Soluble scavenger receptor cysteine-rich domain-containing protein SSC5D (SSC5D), Homo sapiens

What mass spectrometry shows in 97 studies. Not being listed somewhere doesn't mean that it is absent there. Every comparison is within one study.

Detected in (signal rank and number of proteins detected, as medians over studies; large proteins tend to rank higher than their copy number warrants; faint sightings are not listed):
- nucleus pulposus | no. 130 of 830 (1 study)
- NP/inner annulus fibrosus | no. 140 of 990 (1 study)
- outer annulus fibrosus | no. 180 of 1500 (1 study)
- inner annulus fibrosus | no. 150 of 970 (1 study)
- synovial membrane | no. 580 of 7000 (1 study)
- mitral valve | no. 400 of 1900 (2 studies, 140 to 660)
- midbrain organoids | no. 780 of 6300 (1 study)
- aortic valve | no. 770 of 3800 (1 study)
- cultured adipocytes | no. 1100 of 6000 (1 study)
- blood serum | no. 340 of 520 (1 study)
- carotid artery | no. 700 of 2200 (1 study)
- cerebrospinal fluid | no. 570 of 1200 (7 studies, 540 to 770)
- blood plasma | no. 520 of 840 (5 studies, 290 to 690)
- skin | no. 1200 of 3600 (4 studies, 620 to 1800)
- lymph node perfusate | no. 790 of 1500 (1 study)
- amniotic fluid | no. 880 of 1700 (2 studies, 720 to 1000)
- breast | no. 1700 of 4600 (2 studies, 730 to 2600)
- muscle-tendon tissue | no. 1400 of 3000 (1 study)
- induced regulatory T cells | no. 1600 of 3500 (1 study)
- meninges | no. 1500 of 2800 (2 studies, 1100 to 1800)
- iPSC-derived midbrain dopaminergic neurons | no. 2300 of 6800 (2 studies, 300 to 4300)
- subcutaneous adipose tissue | no. 2200 of 4800 (2 studies, 1600 to 2800)
- left atrium | no. 2400 of 5300 (1 study)
- thoracic aorta | no. 2900 of 6800 (1 study)
- frontal cortex | no. 2300 of 4100 (1 study)
- pancreatic tumor | no. 3400 of 8200 (2 studies, 2100 to 4800)
- stem cell-derived cardiomyocyte aggregates | no. 2400 of 4000 (1 study)
- carotid atherosclerotic plaque | no. 2700 of 4400 (1 study)
- lung | no. 3100 of 5800 (3 studies, 2100 to 4000)
- breast tumor | no. 3400 of 6700 (1 study)
- right atrium | no. 3100 of 5200 (2 studies, 2800 to 3500)
- lentoid bodies | no. 4100 of 8700 (1 study)
- pancreatic neuroendocrine neoplasm | no. 3700 of 7000 (1 study)
- left ventricle | no. 3700 of 6200 (3 studies, 3400 to 4700)
- choroid plexus organoids | no. 4000 of 6300 (1 study)
- soleus muscle | no. 3900 of 5800 (1 study)
- mesangial cells | no. 4600 of 6800 (1 study)
- iPSC-derived astrocytes (Homo sapiens with JC polyomavirus) | no. 5000 of 7600 (1 study)
- head and neck squamous cell carcinoma tumor | no. 6000 of 9200 (1 study)

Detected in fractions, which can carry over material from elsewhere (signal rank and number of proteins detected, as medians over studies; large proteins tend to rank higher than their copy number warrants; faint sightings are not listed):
- bone marrow mesenchymal stromal cells, culture medium | no. 90 of 1900 (1 study)
- cardiac progenitor cells, extracellular vesicles | no. 68 of 1100 (1 study)
- stem cells from human exfoliated deciduous teeth, culture medium | no. 120 of 2100 (1 study)
- ASC52telo cells, extracellular vesicles | no. 170 of 3700 (1 study)
- dental pulp stem cells, culture medium | no. 160 of 2300 (1 study)
- iPSC-derived astrocytes, extracellular vesicles | no. 220 of 3600 (1 study)
- adipose-derived stem cells, culture medium | no. 100 of 700 (1 study)
- glioma cells, extracellular vesicles | no. 140 of 980 (1 study)
- breast fibroblasts, extracellular vesicles | no. 150 of 1100 (1 study)
- adipose-derived mesenchymal stem cells, culture medium | no. 78 of 270 (1 study)
- iPSC-derived astrocytes, extracellular vesicles (Homo sapiens with JC polyomavirus) | no. 290 of 3600 (1 study)
- pancreatic stellate cells, culture medium | no. 170 of 1100 (1 study)
- ascites, extracellular vesicles | no. 210 of 1600 (2 studies, 150 to 270)
- blood plasma, extracellular vesicles | no. 190 of 930 (3 studies, 120 to 190)
- fibroblasts, culture medium | no. 170 of 620 (1 study)
- bone marrow mesenchymal stem cells, culture medium | no. 220 of 870 (1 study)
- PANC-1 cells, extracellular vesicles | no. 460 of 2500 (1 study)
- cerebrospinal fluid, extracellular vesicles | no. 340 of 1300 (1 study)
- blood plasma, depleted of abundant proteins | no. 460 of 2200 (3 studies, 420 to 460)
- mesenchymal stromal cells, extracellular vesicles | no. 590 of 2200 (1 study)
- glioblastoma cells, culture medium | no. 700 of 2400 (1 study)

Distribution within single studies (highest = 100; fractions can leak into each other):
- epidermis 100, stratum corneum 61, dermis 20, subcutis 9

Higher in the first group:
- human CHLA-10 Ewing sarcoma cells with doxycycline-inducible EWSR1-FLI1 shRNA | doxycycline-induced EWSR1-FLI1 knockdown vs untreated | 2.2-fold (n=3)
- culture medium of human kidney PDGFRβ+ mesenchymal cells | TGF-β1 (48 h) vs untreated | 1.4-fold (n=3)
- culture medium of human kidney PDGFRβ+ mesenchymal cells | TGF-β1 (72 h) vs untreated | 1.8-fold (n=3)
- culture medium of human kidney PDGFRβ+ mesenchymal cells | TGF-β1 (96 h) vs untreated | 1.4-fold (n=3)
- lung tissue biopsies from adult patients | idiopathic pulmonary fibrosis vs control | 1.5-fold (n=11)
- conditioned medium of human LX-2 hepatic stellate cell line | TGF-β1 vs untreated | 3.1-fold (n=4)
- conditioned medium of immortalized Duchenne muscular dystrophy human myotubes | TGFb1 (20 ng/ml, 5 h) vs untreated, both with control siRNA | 4-fold (n=3)
- conditioned medium of immortalized Duchenne muscular dystrophy human myotubes | TGFb1 (20 ng/ml, 5 h) vs untreated, both with SETDB1 knockdown | 2.2-fold (n=3)
- conditioned medium of placenta-derived mesenchymal stromal cells from human donors | IL-1β priming vs unprimed | 2.2-fold (n=3)
- human ReNcell neural stem cells differentiated into neurons | day 3 vs day 0 of neuronal induction, 2D culture | 2-fold (n=2)
- human ReNcell neural stem cells differentiated into neurons | day 8 vs day 0 of neuronal induction, 2D culture | 2.6-fold (n=2)
- human ReNcell neural stem cells differentiated into neurons | day 18 vs day 0 of neuronal induction, 2D culture | 2.1-fold (n=2)
- human ReNcell neural stem cells differentiated into neurons | day 3 vs day 0 of neuronal induction, 3D culture | 2.7-fold (n=2); this study has 2 more such comparisons
- in vitro differentiated human SGBS adipocytes | 10 µM TBBPA vs DMSO (8 days) | 1.6-fold (n=4)
- urine of adult people | CKD stage 5 vs healthy controls | 2.3-fold (n=6)
- uterine fibroid tissue from women undergoing surgery vs uterine myometrium tissue from women undergoing surgery for uterine fibroids | fibroid vs myometrium | 1.6-fold (n=39)

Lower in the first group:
- concentrated conditioned medium of human bone marrow-derived multipotent stromal cells cultured in serum-free medium | CHIR99021 vs untreated | 1.8-fold (n=4)
- concentrated conditioned medium of human bone marrow-derived multipotent stromal cells cultured in serum-free medium | CHIR99021 plus IFN-gamma vs untreated | 2.1-fold (n=4)
- concentrated conditioned medium of human bone marrow-derived multipotent stromal cells cultured in serum-free medium | CHIR99021 plus IFN-gamma vs IFN-gamma alone | 2-fold (n=4)
- human induced pluripotent stem cells 201B7 vs human dermal fibroblasts HDF1388 in culture | iPSC 201B7 vs parental dermal fibroblasts | quantified only in Fibroblasts (n=3)
- early-stage non-small cell lung cancer tumours | squamous cell carcinoma vs adenocarcinoma | 1.3-fold (n=32)
- early-stage non-small cell lung cancer tumours | large cell carcinoma vs adenocarcinoma | 1.4-fold (n=22)
- full-thickness skin biopsies from leg wounds of healthy older adults | 7 days after wounding vs 1 day after wounding | 2-fold (n=14)

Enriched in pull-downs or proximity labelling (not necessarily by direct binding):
- extracellular vesicles from primary human adipose-derived stem/stromal cells cultured in serum-free medium vs conditioned medium of primary human adipose-derived stem/stromal cells cultured in serum-free medium | extracellular vesicles vs conditioned medium | 12-fold (n=3)
- primary high-grade serous ovarian cancer cells derived from patient ascites and cultured ex vivo | 3D spheres enriched for cancer stem cells vs adherent 2D culture | 2.4-fold (n=10)

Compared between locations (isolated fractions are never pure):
- Homo sapiens ascites | EV-rich SEC fraction vs bulk protein SEC fraction | 150-fold higher (n=12)
- Homo sapiens cardiac progenitor cells extracellular vesicles | P1 subpopulation vs unfractionated bulk sEVs | 2.8-fold lower (n=4)
- Homo sapiens cardiac progenitor cells extracellular vesicles | P2 subpopulation vs unfractionated bulk sEVs | 2.8-fold higher (n=4)
- small extracellular vesicles from human cardiac progenitor cell cultures, SEC-separated | P1 vs P2 subpopulation | 7-fold lower (n=4)
- small extracellular vesicles from human cardiac progenitor cell cultures, SEC-separated | P3 vs P2 subpopulation | 5.8-fold lower (n=4)
- Homo sapiens cerebrospinal fluid | extracellular vesicles vs input CSF | 6.7-fold higher (n=2, technical repeats)
- serum-free conditioned medium of human MRC5 lung fibroblasts | extracellular vesicle fraction vs soluble factor fraction | 18-fold higher (n=5)
- Homo sapiens | subacromial bursa vs supraspinatus tendon | 2.6-fold lower (n=7)